**SCGB1D (Secretoglobin family 1D member), Bos taurus**

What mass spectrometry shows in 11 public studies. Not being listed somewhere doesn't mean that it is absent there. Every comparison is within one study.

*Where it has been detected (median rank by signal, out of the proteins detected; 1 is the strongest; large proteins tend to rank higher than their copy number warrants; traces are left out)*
Brie cheese (microbial community with Bos taurus); rank 56 of 1400 (1 study)
cottage cheese (microbial community with Bos taurus); rank 56 of 700 (1 study)
sour cream (microbial community with Bos taurus); rank 59 of 400 (1 study)
milk; rank 62 of 400 (3 studies, 38 to 200)
submandibular gland; rank 220 of 3100 (1 study)
yogurt (microbial community with Bos taurus); rank 110 of 580 (1 study)
kefir (microbial community with Bos taurus); rank 140 of 390 (1 study)
milk somatic cells; rank 360 of 1500 (1 study)
milk (Bos mutus with Bos taurus); rank 280 of 410 (1 study)
sperm; rank 680 of 1700 (3 studies, 420 to 1700)
kidney; rank 3600 of 5200 (1 study)

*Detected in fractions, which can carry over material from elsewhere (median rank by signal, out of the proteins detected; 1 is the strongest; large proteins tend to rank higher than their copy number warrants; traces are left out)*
infant formula, extracellular vesicles; rank 28 of 480 (1 study)
milk, extracellular vesicles; rank 120 of 490 (1 study)
seminal plasma, extracellular vesicles; rank 410 of 1800 (1 study)